Protein S100-A10 (S100A10) in Equus caballus

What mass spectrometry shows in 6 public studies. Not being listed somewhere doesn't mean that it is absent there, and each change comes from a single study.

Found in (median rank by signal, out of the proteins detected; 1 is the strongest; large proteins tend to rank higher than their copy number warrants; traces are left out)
* superficial digital flexor tendon; no. 60 of 4600 (1 study)
* deep digital flexor tendon; no. 62 of 3900 (1 study)
* common digital extensor tendon; no. 67 of 3800 (1 study)
* endometrium; no. 140 of 2000 (1 study)
* right ventricle; no. 600 of 4600 (1 study)
* left atrium; no. 640 of 3800 (2 studies, 580 to 700)
* right atrium; no. 680 of 3900 (2 studies, 620 to 750)
* left ventricle; no. 700 of 3600 (2 studies, 560 to 840)
* yolk sac fluid; no. 320 of 660 (1 study)
* myofibroblasts; no. 720 of 3200 (1 study)